Title: Proteins captured by the CyC32yne activity-based probe from Pseudomonas aeruginosa PAO1 lysate

CyC32yne is an alkyne-tagged analog of the Cyclipostins and Cyclophostin, a family of inhibitors that covalently modify the active-site serine or cysteine of many bacterial enzymes. A total lysate of Pseudomonas aeruginosa PAO1 was incubated with the probe or with solvent (DMSO) alone. Probe-labelled proteins were then clicked to a desthiobiotin tag, enriched on streptavidin beads and identified by mass spectrometry. The solvent-only pull-down shows which proteins stick to the beads without the probe.

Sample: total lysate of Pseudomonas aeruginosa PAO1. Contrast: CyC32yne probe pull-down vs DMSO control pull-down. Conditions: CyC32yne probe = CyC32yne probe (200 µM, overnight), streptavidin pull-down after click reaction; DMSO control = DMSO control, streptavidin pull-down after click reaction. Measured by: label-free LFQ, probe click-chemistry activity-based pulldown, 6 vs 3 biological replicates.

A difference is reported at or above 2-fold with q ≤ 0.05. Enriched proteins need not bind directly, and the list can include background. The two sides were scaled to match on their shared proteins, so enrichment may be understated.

Of 615 proteins tested, 13 were enriched.

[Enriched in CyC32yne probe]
Lipid A deacylase PagL (pagL): 53×, 6/6 agree; Trigger factor (tig): 8.7×, 6/6 agree; LPS-assembly protein LptD (lptD): 8.1×, 6/6 agree; tRNA U34 carboxymethyltransferase (cmoB): 5.2×, 6/6 agree; Small ribosomal subunit protein bS16 (rpsP): 4.4×, 6/6 agree; Nucleoside diphosphate kinase (ndk): 3.7×, 6/6 agree; Chaperonin GroEL (groEL): 3.7×, 6/6 agree; Phosphatidylserine decarboxylase proenzyme (psd): 3.3×, 6/6 agree; Outer membrane protein OprM (oprM): 3.1×, 6/6 agree; ATP-dependent Clp protease proteolytic subunit 1 (clpP1): 2.9×, 6/6 agree; Enolase-phosphatase E1 (mtnC): 2.6×, 6/6 agree; Methyl-accepting chemotaxis protein PctA (pctA): 2.3×, 6/6 agree.

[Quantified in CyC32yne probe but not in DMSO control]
Esterase TesA (tesA): 6/6 replicates.

The most strongly enriched protein is the outer-membrane lipid A deacylase PagL, and the esterase TesA was detected only with the probe; both are hydrolases of the kind these serine-reactive compounds target. Trigger factor, the LPS-assembly protein LptD and nucleoside diphosphate kinase were also captured. Because labelling was done in a lysate and not in living bacteria, these are proteins the probe can react with, and not necessarily proteins it reaches or inhibits inside intact cells; abundant chaperones such as GroEL may partly reflect non-specific capture. The six probe replicates are two injections each of three biological samples, so they are not six independent samples.